SERPIND1, Heparin cofactor 2, Sus scrofa

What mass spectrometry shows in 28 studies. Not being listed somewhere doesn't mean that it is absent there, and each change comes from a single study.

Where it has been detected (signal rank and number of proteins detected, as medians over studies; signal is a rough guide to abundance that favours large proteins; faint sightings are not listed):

- blood plasma  #43 of 1000 (1 study)
- small intestine submucosa  #130 of 1300 (1 study)
- blood serum  #66 of 320 (1 study)
- cerebrospinal fluid  #110 of 740 (1 study)
- breast  #290 of 2200 (1 study)
- lung  #330 of 2800 (2 studies, 120 to 550)
- lung  #520 of 6100 (1 study)
- pituitary gland  #730 of 6400 (1 study)
- vocal fold  #360 of 1600 (1 study)
- heart left ventricle  #580 of 3500 (1 study)
- right atrium  #750 of 5200 (1 study)
- right ventricle  #920 of 5000 (1 study)
- left atrium  #960 of 5200 (1 study)
- left ventricle  #950 of 5000 (1 study)
- skeletal muscle  #800 of 3000 (1 study)
- lung upper lobe  #800 of 2900 (1 study)
- heart  #850 of 2400 (1 study)
- oocytes  #760 of 1700 (1 study)
- pancreas  #1500 of 6500 (2 studies, 1500 to 1600)
- longissimus dorsi muscle  #1400 of 5100 (1 study)
- heart  #760 of 1400 (1 study)
- endometrium  #1500 of 5100 (1 study)
- lung lower lobe  #1200 of 3200 (1 study)
- liver  #1700 of 5600 (1 study)
- artery  #1100 of 2100 (1 study)
- granulosa cells  #1800 of 4300 (1 study)
- fermented sausage (Sus scrofa with Lactococcus lactis)  #1300 of 1900 (1 study)
- cecum  #2000 of 3500 (1 study)
- kidney  #2100 of 3300 (1 study)
- duodenum  #2400 of 3500 (1 study)

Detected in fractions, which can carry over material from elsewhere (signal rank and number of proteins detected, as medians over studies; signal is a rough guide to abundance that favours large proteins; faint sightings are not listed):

- blood plasma, depleted of abundant proteins  #41 of 1100 (1 study)
- small intestine, decellularized extracellular matrix  #140 of 730 (1 study)
- small intestine, extracellular matrix  #160 of 700 (1 study)
- seminal plasma, extracellular vesicles  #240 of 1200 (1 study)

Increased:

- longissimus dorsi muscle of large-body Lijiang pigs; 6 months vs 0 months old, large-body Lijiang pigs: 2.2-fold (n=3)

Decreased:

- blood plasma of female Yorkshire pigs depleted of abundant proteins, 36 h into the experiment; abdominal sepsis with early APRV vs sham laparotomy: 2-fold (n=4)